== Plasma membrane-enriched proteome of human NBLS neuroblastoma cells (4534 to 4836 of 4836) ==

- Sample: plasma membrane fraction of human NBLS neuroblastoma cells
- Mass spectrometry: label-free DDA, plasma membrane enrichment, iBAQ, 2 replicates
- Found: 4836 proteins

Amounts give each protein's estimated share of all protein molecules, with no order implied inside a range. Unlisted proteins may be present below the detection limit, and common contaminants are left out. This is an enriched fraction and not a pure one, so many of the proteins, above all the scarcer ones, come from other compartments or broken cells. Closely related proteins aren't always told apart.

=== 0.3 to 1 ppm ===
- ACAD11 (Acyl-CoA dehydrogenase family member 11): known location: peroxisome and mitochondrion
- ACAP2 (Arf-GAP with coiled-coil, ANK repeat and PH domain-containing protein 2): known location: cell membrane and endosome membrane
- ADAMTS13 (A disintegrin and metalloproteinase with thrombospondin motifs 13): known location: secreted
- ADGRL3 (Adhesion G protein-coupled receptor L3): known location: cell membrane and postsynaptic cell membrane
- AFG2A (ATPase family gene 2 protein homolog A): known location: cytoplasm and mitochondrion
- AFG2B (ATPase family gene 2 protein homolog B): known location: cytoplasm and cytoskeleton
- AGL (Glycogen debranching enzyme): known location: cytoplasm
- AGO2 (Protein argonaute-2): known location: cytoplasm and p-body
- AGTPBP1 (Cytosolic carboxypeptidase 1): known location: cytoplasm and cytosol
- AHNAK2 (Protein AHNAK2): known location: nucleus
- AKAP11 (A-kinase anchor protein 11): known location: cytoplasm and cytoskeleton
- ALPL (Alkaline phosphatase, tissue-nonspecific isozyme): known location: cell membrane and extracellular vesicle membrane
- ANKHD1 (Ankyrin repeat and KH domain-containing protein 1): known location: cytoplasm
- ANKRD27 (Ankyrin repeat domain-containing protein 27): known location: early endosome and late endosome
- ANKRD28 (Serine/threonine-protein phosphatase 6 regulatory ankyrin repeat subunit A): known location: nucleus and nucleoplasm
- ANKS1A (Ankyrin repeat and SAM domain-containing protein 1A): known location: cytoplasm and cell projection
- ARAP3 (Arf-GAP with Rho-GAP domain, ANK repeat and PH domain-containing protein 3): known location: cytoplasm and cytoskeleton
- ARFGEF1 (Brefeldin A-inhibited guanine nucleotide-exchange protein 1): known location: cytoplasm and perinuclear region
- ARHGAP5 (Rho GTPase-activating protein 5): known location: cytoplasm and cell membrane
- ARHGEF25 (Rho guanine nucleotide exchange factor 25): known location: cell membrane and cytoplasm
- ARHGEF40 (Rho guanine nucleotide exchange factor 40): known location: cytoplasm
- ARID1A (AT-rich interactive domain-containing protein 1A): known location: nucleus
- ARMC9 (LisH domain-containing protein ARMC9): known location: cytoplasm and cytoskeleton
- ASCC2 (Activating signal cointegrator 1 complex subunit 2): known location: nucleus
- ATM (Serine-protein kinase ATM): known location: nucleus and cytoplasmic vesicle
- ATRNL1 (Attractin-like protein 1): known location: membrane
- ATXN2 (Ataxin-2): known location: cytoplasm
- BAZ1B (Tyrosine-protein kinase BAZ1B): known location: nucleus
- BICD2 (Protein bicaudal D homolog 2): known location: Golgi and cytoplasm
- BSN (Protein bassoon): known location: cytoplasm and presynaptic active zone
- C3 (Complement C3): known location: secreted and cell surface
- CADM2 (Cell adhesion molecule 2): known location: cell membrane and synapse
- CBLB (E3 ubiquitin-protein ligase CBL-B): known location: cytoplasm
- CCDC88C (Protein Daple): known location: cytoplasm and cell junction
- CDC23 (Cell division cycle protein 23 homolog)
- CDH10 (Cadherin-10): known location: cell membrane
- CELSR3 (Cadherin EGF LAG seven-pass G-type receptor 3): known location: cell membrane
- CEMIP2 (Cell surface hyaluronidase CEMIP2): known location: cell membrane
- CENPF (Centromere protein F): known location: cytoplasm and perinuclear region
- CHAF1A (Chromatin assembly factor 1 subunit A): known location: nucleus
- CHD1L (Chromodomain-helicase-DNA-binding protein 1-like): known location: nucleus and chromosome
- CHTF18 (Chromosome transmission fidelity protein 18 homolog): known location: nucleus
- CILP2 (Cartilage intermediate layer protein 2): known location: secreted and extracellular space
- CIT (Citron Rho-interacting kinase): known location: cytoplasm
- CKAP2 (Cytoskeleton-associated protein 2): known location: cytoplasm and cytoskeleton
- CLEC16A (Protein CLEC16A): known location: endosome membrane and lysosome
- CLSTN1 (Calsyntenin-1): known location: postsynaptic cell membrane and endoplasmic reticulum
- CNKSR2 (Connector enhancer of kinase suppressor of ras 2): known location: cytoplasm and membrane
- CNTLN (Centlein): known location: cytoplasm and cytoskeleton
- CNTN3 (Contactin-3): known location: cell membrane
- COL3A1 (Collagen alpha-1(III) chain): known location: secreted and extracellular space
- COMMD6 (COMM domain-containing protein 6): known location: nucleus and cytoplasm
- CPSF1 (Cleavage and polyadenylation specificity factor subunit 1): known location: nucleus and nucleoplasm
- CPT2 (Carnitine O-palmitoyltransferase 2, mitochondrial): known location: mitochondrion
- CRNKL1 (Crooked neck-like protein 1): known location: nucleus
- CROT (Peroxisomal carnitine O-octanoyltransferase): known location: peroxisome
- DCHS1 (Protocadherin-16): known location: cell membrane
- DDX24 (ATP-dependent RNA helicase DDX24): known location: cytoplasm and nucleus
- DDX55 (ATP-dependent RNA helicase DDX55): known location: nucleus and nucleoplasm
- DHX16 (Pre-mRNA-splicing factor ATP-dependent RNA helicase DHX16): known location: nucleus and nucleoplasm
- DHX57 (Putative ATP-dependent RNA helicase DHX57)
- DICER1 (Endoribonuclease Dicer): known location: cytoplasm and perinuclear region
- DMXL2 (DmX-like protein 2): known location: cytoplasmic vesicle and secretory vesicle
- DNAAF10 (Dynein axonemal assembly factor 10): known location: dynein axonemal particle
- DNAJC2 (DnaJ homolog subfamily C member 2): known location: nucleus and cytoplasm
- DNTTIP2 (Deoxynucleotidyltransferase terminal-interacting protein 2): known location: nucleus and nucleolus
- DOCK11 (Dedicator of cytokinesis protein 11)
- DOCK5 (Dedicator of cytokinesis protein 5): known location: cytoplasm and cell membrane
- DSCAML1 (Cell adhesion molecule DSCAML1): known location: cell membrane and synapse
- DVL1/DVL1P1 (Segment polarity protein dishevelled homolog DVL-1): known location: cell membrane and cytoplasm
- EEFSEC (Selenocysteine-specific elongation factor): known location: cytoplasm and nucleus
- EIF4G3 (Eukaryotic translation initiation factor 4 gamma 3)
- EML5 (Echinoderm microtubule-associated protein-like 5): known location: cytoplasm and cytoskeleton
- EMSY (BRCA2-interacting transcriptional repressor EMSY): known location: nucleus
- EPHX1 (Epoxide hydrolase 1): known location: microsome membrane and endoplasmic reticulum
- ERCC1 (DNA excision repair protein ERCC-1): known location: nucleus and cytoplasm
- FAM114A2 (Protein FAM114A2)
- FAM118A (Protein FAM118A): known location: membrane
- FANCI (Fanconi anemia group I protein): known location: nucleus and cytoplasm
- FASTKD2 (FAST kinase domain-containing protein 2, mitochondrial): known location: mitochondrion
- FHIP2A (FHF complex subunit HOOK interacting protein 2A)
- FHIP2B (FHF complex subunit HOOK-interacting protein 2B)
- FHOD1 (FH1/FH2 domain-containing protein 1): known location: cytoplasm and cytoskeleton
- FLNC (Filamin-C): known location: cytoplasm and membrane
- FMR1 (Fragile X messenger ribonucleoprotein 1): known location: cytoplasm and cytoplasmic ribonucleoprotein granule
- FOCAD (Focadhesin): known location: cell junction and focal adhesion
- FRY (Protein furry homolog): known location: cytoplasm and cytoskeleton
- FSTL1 (Follistatin-related protein 1): known location: secreted
- GFM2 (Ribosome-releasing factor 2, mitochondrial): known location: mitochondrion
- GLYR1 (Cytokine-like nuclear factor N-PAC): known location: nucleus and chromosome
- GMDS (GDP-mannose 4,6 dehydratase)
- GNE (Bifunctional UDP-N-acetylglucosamine 2-epimerase/N-acetylmannosamine kinase): known location: cytoplasm and cytosol
- GOLGA3 (Golgin subfamily A member 3): known location: cytoplasm and Golgi
- GPATCH4 (G patch domain-containing protein 4)
- GRK3 (G protein-coupled receptor kinase 3): known location: postsynapse and presynapse
- GTF3C2 (General transcription factor 3C polypeptide 2): known location: nucleus
- GUCY1B1 (Guanylate cyclase soluble subunit beta-1): known location: cytoplasm
- HEATR5B (HEAT repeat-containing protein 5B): known location: cytoplasm and perinuclear region
- HECTD3 (E3 ubiquitin-protein ligase HECTD3): known location: cytoplasm and perinuclear region
- HIP1R (Huntingtin-interacting protein 1-related protein): known location: cytoplasm and perinuclear region
- HMBS (Porphobilinogen deaminase): known location: cytoplasm and cytosol
- HPS5 (BLOC-2 complex member HPS5): known location: cytoplasm and cytosol
- IDE (Insulin-degrading enzyme): known location: cytoplasm and cytosol
- IFI16 (Gamma-interferon-inducible protein 16): known location: nucleus and cytoplasm
- IFI35 (Interferon-induced 35 kDa protein): known location: cytoplasm and nucleus
- IRF2BPL (Probable E3 ubiquitin-protein ligase IRF2BPL): known location: nucleus
- ITGB1BP1 (Integrin beta-1-binding protein 1): known location: nucleus and cytoplasm
- ITPRIP (Inositol 1,4,5-trisphosphate receptor-interacting protein): known location: cell membrane and nucleus
- KCNB1 (Potassium voltage-gated channel subfamily B member 1): known location: cell membrane and perikaryon
- KCND2 (A-type voltage-gated potassium channel KCND2): known location: cell membrane and cell projection
- KCNH8 (Voltage-gated delayed rectifier potassium channel KCNH8): known location: membrane
- KIF14 (Kinesin-like protein KIF14): known location: nucleus and cytoplasm
- KIF15 (Kinesin-like protein KIF15): known location: cytoplasm and cytoskeleton
- KIF16B (Kinesin-like protein KIF16B): known location: cytoplasm and cytoskeleton
- KNTC1 (Kinetochore-associated protein 1): known location: cytoplasm and nucleus
- LIFR (Leukemia inhibitory factor receptor): known location: cell membrane and secreted
- LLGL2 (LLGL scribble cell polarity complex component 2): known location: cytoplasm
- LRFN1 (Leucine-rich repeat and fibronectin type III domain-containing protein 1): known location: membrane and synapse
- LRRC41 (Leucine-rich repeat-containing protein 41)
- MAP6 (Microtubule-associated protein 6): known location: cytoplasm and cytoskeleton
- MAPK14 (Mitogen-activated protein kinase 14): known location: cytoplasm and nucleus
- MARK1 (Serine/threonine-protein kinase MARK1): known location: cell membrane and cytoplasm
- MAZ (Myc-associated zinc finger protein): known location: nucleus
- MERTK (Tyrosine-protein kinase Mer): known location: cell membrane
- MFSD9 (Major facilitator superfamily domain-containing protein 9): known location: membrane
- MICAL3 ([F-actin]-monooxygenase MICAL3): known location: cytoplasm and cell cortex
- MICALL1 (MICAL-like protein 1): known location: recycling endosome membrane and late endosome membrane
- MINK1 (Misshapen-like kinase 1): known location: cytoplasm and postsynaptic density
- MMTAG2 (Multiple myeloma tumor-associated protein 2)
- MTCL2 (Microtubule cross-linking factor 2): known location: cytoplasm and cytoskeleton
- MTMR6 (Phosphatidylinositol-3,5-bisphosphate 3-phosphatase MTMR6): known location: cytoplasm and endoplasmic reticulum
- MTPAP (Poly(A) RNA polymerase, mitochondrial): known location: cytoplasm and mitochondrion
- MXRA5 (Matrix-remodeling-associated protein 5): known location: secreted
- MYH14 (Myosin-14)
- NAT10 (RNA cytidine acetyltransferase): known location: nucleus and nucleolus
- NAV1 (Neuron navigator 1): known location: cytoplasm and cytoskeleton
- NBEA (Neurobeachin): known location: cytoplasm and membrane
- NCAPD3 (Condensin-2 complex subunit D3): known location: nucleus
- NCAPG2 (Condensin-2 complex subunit G2): known location: nucleus
- NDE1 (Nuclear distribution protein nudE homolog 1): known location: cytoplasm and cytoskeleton
- NDST1 (Bifunctional heparan sulfate N-deacetylase/N-sulfotransferase 1): known location: Golgi
- NEK3 (Serine/threonine-protein kinase Nek3): known location: cytoplasm and cell projection
- NIPBL (Nipped-B-like protein): known location: nucleus and chromosome
- NOC3L (Nucleolar complex protein 3 homolog): known location: nucleus and nucleolus
- NR2C1 (Nuclear receptor subfamily 2 group C member 1): known location: nucleus and pml body
- NSMAF (Protein FAN)
- NUP98 (Nuclear pore complex protein Nup98-Nup96): known location: nucleus and nuclear pore complex
- OBSL1 (Obscurin-like protein 1): known location: cytoplasm and cytoskeleton
- OSBPL5 (Oxysterol-binding protein-related protein 5): known location: endoplasmic reticulum
- PALLD (Palladin): known location: cytoplasm and cytoskeleton
- PARVA (Alpha-parvin): known location: cell junction and focal adhesion
- PAXBP1 (PAX3- and PAX7-binding protein 1): known location: nucleus
- PDXDC1 (Pyridoxal-dependent decarboxylase domain-containing protein 1)
- PGS1 (CDP-diacylglycerol--glycerol-3-phosphate 3-phosphatidyltransferase, mitochondrial): known location: mitochondrion
- PI4K2B (Phosphatidylinositol 4-kinase type 2-beta): known location: cytoplasm and cytosol
- PIK3C2A (Phosphatidylinositol 4-phosphate 3-kinase C2 domain-containing subunit alpha): known location: cell membrane and cytoplasmic vesicle
- PLEKHA5 (Pleckstrin homology domain-containing family A member 5): known location: cytoplasm
- PLPPR1 (Phospholipid phosphatase-related protein type 1): known location: cell membrane and cell projection
- PLXNB1 (Plexin-B1): known location: cell membrane and secreted
- PMS2 (Mismatch repair endonuclease PMS2): known location: nucleus
- POLA1 (DNA polymerase alpha catalytic subunit): known location: nucleus and cytoplasm
- POLR1A (DNA-directed RNA polymerase I subunit RPA1): known location: nucleus and nucleolus
- POLR1B (DNA-directed RNA polymerase I subunit RPA2): known location: nucleus and nucleolus
- POLR2A (DNA-directed RNA polymerase II subunit RPB1): known location: nucleus and cytoplasm
- PPIG (Peptidyl-prolyl cis-trans isomerase G): known location: nucleus
- PPIP5K2 (Inositol hexakisphosphate and diphosphoinositol-pentakisphosphate kinase 2): known location: cytoplasm and cytosol
- PRRC2A (Protein PRRC2A): known location: cytoplasm and nucleus
- PRUNE2 (Protein prune homolog 2): known location: cytoplasm
- PSME4 (Proteasome activator complex subunit 4): known location: cytoplasm and cytosol
- PTCD3 (Small ribosomal subunit protein mS39): known location: mitochondrion
- PTK2 (Focal adhesion kinase 1): known location: cell junction and focal adhesion
- RABEP2 (Rab GTPase-binding effector protein 2): known location: cytoplasm and early endosome
- RACGAP1 (Rac GTPase-activating protein 1): known location: nucleus and cytoplasm
- RAD50 (DNA repair protein RAD50): known location: nucleus and chromosome
- RAF1 (RAF proto-oncogene serine/threonine-protein kinase): known location: cytoplasm and cell membrane
- RBM15 (RNA-binding protein 15): known location: nucleus and nucleoplasm
- RBM42 (RNA-binding protein 42): known location: nucleus and cytoplasm
- RERE (Arginine-glutamic acid dipeptide repeats protein): known location: nucleus
- RFC1 (Replication factor C subunit 1): known location: nucleus
- RIF1 (Telomere-associated protein RIF1): known location: nucleus and chromosome
- RNF20 (E3 ubiquitin-protein ligase BRE1A): known location: nucleus
- RSF1 (Remodeling and spacing factor 1): known location: nucleus
- SAAL1 (Protein SAAL1): known location: nucleus
- SAMHD1 (Deoxynucleoside triphosphate triphosphohydrolase SAMHD1): known location: nucleus and chromosome
- SCN2A (Sodium channel protein type 2 subunit alpha): known location: cell membrane
- SCN9A (Sodium channel protein type 9 subunit alpha): known location: cell membrane and cell projection
- SCRN3 (Secernin-3)
- SERINC5 (Serine incorporator 5): known location: cell membrane and cytoplasm
- SETDB1 (Histone-lysine N-methyltransferase SETDB1): known location: nucleus and cytoplasm
- SFXN2 (Sideroflexin-2): known location: mitochondrion
- SHANK2 (SH3 and multiple ankyrin repeat domains protein 2): known location: apical cell membrane and cytoplasm
- SLC43A3 (Equilibrative nucleobase transporter 1): known location: basolateral cell membrane
- SLTM (SAFB-like transcription modulator): known location: nucleus
- SNX13 (Sorting nexin-13): known location: early endosome membrane
- SNX14 (Sorting nexin-14): known location: lysosome and late endosome membrane
- SOS1 (Son of sevenless homolog 1)
- ST7 (Suppressor of tumorigenicity 7 protein): known location: membrane
- STRADB (STE20-related kinase adapter protein beta): known location: nucleus and cytoplasm
- SYNE2 (Nesprin-2): known location: nucleus and sarcoplasmic reticulum membrane
- SYNM (Synemin): known location: cytoplasm and cytoskeleton
- SYNRG (Synergin gamma): known location: cytoplasm and Golgi
- TAB2 (TGF-beta-activated kinase 1 and MAP3K7-binding protein 2): known location: membrane and endosome membrane
- TBCK (TBC domain-containing protein kinase-like protein): known location: cytoplasm and cytoskeleton
- TCF20 (Transcription factor 20): known location: nucleus
- TCP11L1 (T-complex protein 11-like protein 1)
- TGFBRAP1 (Transforming growth factor-beta receptor-associated protein 1): known location: cytoplasm and early endosome
- THADA (tRNA (32-2'-O)-methyltransferase regulator THADA)
- TIAM1 (Rho guanine nucleotide exchange factor TIAM1): known location: cell junction and cell membrane
- TMEM131 (Transmembrane protein 131): known location: membrane
- TMEM201 (Transmembrane protein 201): known location: nucleus and cytoplasm
- TMEM260 (Protein O-mannosyl-transferase TMEM260): known location: endoplasmic reticulum and membrane
- TMTC2 (Protein O-mannosyl-transferase TMTC2): known location: membrane and endoplasmic reticulum
- TNFRSF21 (Tumor necrosis factor receptor superfamily member 21): known location: cell membrane
- TOPBP1 (DNA topoisomerase 2-binding protein 1): known location: nucleus and chromosome
- TRAFD1 (TRAF-type zinc finger domain-containing protein 1)
- TRAPPC11 (Trafficking protein particle complex subunit 11): known location: Golgi
- TRIM2 (Tripartite motif-containing protein 2): known location: cytoplasm
- TRIP11 (Thyroid receptor-interacting protein 11): known location: Golgi and cytoplasm
- TRMT1 (tRNA (guanine(26)-N(2))-dimethyltransferase): known location: mitochondrion and nucleus
- TSC1 (Hamartin): known location: lysosome and cytoplasm
- TTI2 (TELO2-interacting protein 2)
- TUBGCP6 (Gamma-tubulin complex component 6): known location: cytoplasm and cytoskeleton
- UBE3C (Ubiquitin-protein ligase E3C)
- UHRF1 (E3 ubiquitin-protein ligase UHRF1): known location: nucleus
- UNC79 (Protein unc-79 homolog): known location: cell membrane
- USP15 (Ubiquitin carboxyl-terminal hydrolase 15): known location: cytoplasm and nucleus
- UTP14A (U3 small nucleolar RNA-associated protein 14 homolog A): known location: nucleus and nucleolus
- UTP20 (Small subunit processome component 20 homolog): known location: nucleus and nucleolus
- UTRN (Utrophin): known location: postsynaptic cell membrane and cytoplasm
- VWA5B2 (von Willebrand factor A domain-containing protein 5B2)
- VWA8 (von Willebrand factor A domain-containing protein 8): known location: mitochondrion and peroxisome
- WAC (WW domain-containing adapter protein with coiled-coil): known location: nucleus
- WDCP (WD repeat and coiled-coil-containing protein)
- WDR37 (WD repeat-containing protein 37): known location: cytoplasm and nucleus
- WDR7 (WD repeat-containing protein 7)
- WDR91 (WD repeat-containing protein 91): known location: early endosome membrane and late endosome membrane
- WIPF1 (WAS/WASL-interacting protein family member 1): known location: cytoplasmic vesicle and cytoplasm
- WTAP (Pre-mRNA-splicing regulator WTAP): known location: nucleus and nucleoplasm
- XYLT1 (Xylosyltransferase 1): known location: Golgi and secreted
- YJU2 (Splicing factor YJU2): known location: nucleus
- ZC3H4 (Zinc finger CCCH domain-containing protein 4): known location: chromosome
- ZC3H7B (Zinc finger CCCH domain-containing protein 7B): known location: nucleus
- ZFYVE1 (Zinc finger FYVE domain-containing protein 1): known location: Golgi and endoplasmic reticulum
- ZFYVE16 (Zinc finger FYVE domain-containing protein 16): known location: cytoplasm and early endosome membrane
- ZMYM2 (Zinc finger MYM-type protein 2): known location: nucleus
- ZNF638 (Zinc finger protein 638): known location: nucleus
- ZNF787 (Zinc finger protein 787): known location: nucleus
- ZPR1 (Zinc finger protein ZPR1): known location: nucleus and nucleolus

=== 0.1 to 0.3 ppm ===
- AHCTF1 (Protein ELYS): known location: cytoplasm and nucleus
- ANAPC1 (Anaphase-promoting complex subunit 1)
- ANKRD50 (Ankyrin repeat domain-containing protein 50): known location: endosome
- ARHGAP21 (Rho GTPase-activating protein 21): known location: Golgi and cell junction
- ASPSCR1 (Tether containing UBX domain for GLUT4): known location: endomembrane system and endoplasmic reticulum
- BLTP1 (Bridge-like lipid transfer protein family member 1): known location: cell membrane and endoplasmic reticulum
- BRSK1 (Serine/threonine-protein kinase BRSK1): known location: cytoplasm and nucleus
- C4B (Complement C4-B): known location: secreted and synapse
- CEP290 (Centrosomal protein of 290 kDa): known location: cytoplasm and cytoskeleton
- COL4A2 (Collagen alpha-2(IV) chain): known location: secreted and extracellular space
- DAPK1 (Death-associated protein kinase 1): known location: cytoplasm and cytoskeleton
- DCAF1 (DDB1- and CUL4-associated factor 1): known location: cytoplasm and nucleus
- DIDO1 (Death-inducer obliterator 1): known location: cytoplasm and nucleus
- DYNC2H1 (Cytoplasmic dynein 2 heavy chain 1): known location: cytoplasm and cytoskeleton
- ERCC6L (DNA excision repair protein ERCC-6-like): known location: chromosome and centromere
- FAT4 (Protocadherin Fat 4): known location: membrane
- FBXO31 (F-box only protein 31): known location: cytoplasm and cytoskeleton
- FRAS1 (Extracellular matrix organizing protein FRAS1): known location: cell membrane
- FYCO1 (FYVE and coiled-coil domain-containing protein 1): known location: cytoplasmic vesicle and autophagosome
- GOLGA4 (Golgin subfamily A member 4): known location: cytoplasm and Golgi
- GRK2 (Beta-adrenergic receptor kinase 1): known location: cytoplasm and cell membrane
- HAUS6 (HAUS augmin-like complex subunit 6): known location: cytoplasm and cytoskeleton
- HECTD4 (Probable E3 ubiquitin-protein ligase HECTD4): known location: membrane
- HECW2 (E3 ubiquitin-protein ligase HECW2): known location: cytoplasm and cytoskeleton
- LMO7 (LIM domain only protein 7)
- MYO9A (Unconventional myosin-IXa): known location: membrane and cytoplasm
- PCNT (Pericentrin): known location: cytoplasm and cytoskeleton
- PPP6R2 (Serine/threonine-protein phosphatase 6 regulatory subunit 2): known location: cytoplasm
- RALGAPA1 (Ral GTPase-activating protein subunit alpha-1): known location: cytoplasm and nucleus
- RAPH1 (Ras-associated and pleckstrin homology domains-containing protein 1): known location: cell membrane and cell projection
- RASEF (Ras and EF-hand domain-containing protein): known location: cytoplasm and perinuclear region
- SIPA1L1 (Signal-induced proliferation-associated 1-like protein 1): known location: cytoplasm and cytoskeleton
- SORCS2 (VPS10 domain-containing receptor SorCS2): known location: cell membrane and cell projection
- SPG11 (Spatacsin): known location: cytoplasm and cytosol
- SUPT6H (Transcription elongation factor SPT6): known location: nucleus
- SZT2 (KICSTOR complex protein SZT2): known location: lysosome and peroxisome
- TACC2 (Transforming acidic coiled-coil-containing protein 2): known location: cytoplasm and nucleus
- TECPR1 (Tectonin beta-propeller repeat-containing protein 1): known location: cytoplasmic vesicle and autophagosome membrane
- TNIK (TRAF2 and NCK-interacting protein kinase): known location: nucleus and cytoplasm
- TTI1 (TELO2-interacting protein 1 homolog): known location: cytoplasm
- TTN (Titin): known location: cytoplasm and nucleus
- UACA (Uveal autoantigen with coiled-coil domains and ankyrin repeats): known location: nucleus and cytoplasm
- UBR2 (E3 ubiquitin-protein ligase UBR2): known location: nucleus and chromosome
- UGT8 (2-hydroxyacylsphingosine 1-beta-galactosyltransferase): known location: membrane and endoplasmic reticulum
- USP34 (Ubiquitin carboxyl-terminal hydrolase 34)
- USP9Y (Ubiquitin carboxyl-terminal hydrolase 9Y)
- VIRMA (Protein virilizer homolog): known location: nucleus and nucleoplasm
- ZNF326 (DBIRD complex subunit ZNF326): known location: nucleus
- ZZEF1 (Zinc finger ZZ-type and EF-hand domain-containing protein 1)

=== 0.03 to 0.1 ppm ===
- AARS2 (Alanine--tRNA ligase, mitochondrial): known location: mitochondrion
- AKAP9 (A-kinase anchor protein 9): known location: Golgi and cytoplasm
- CADPS (Calcium-dependent secretion activator 1): known location: synapse and cytoplasmic vesicle
- DSP (Desmoplakin): known location: cell junction and desmosome
- HERC1 (Probable E3 ubiquitin-protein ligase HERC1): known location: membrane and cytoplasm
- SACS (Sacsin): known location: cytoplasm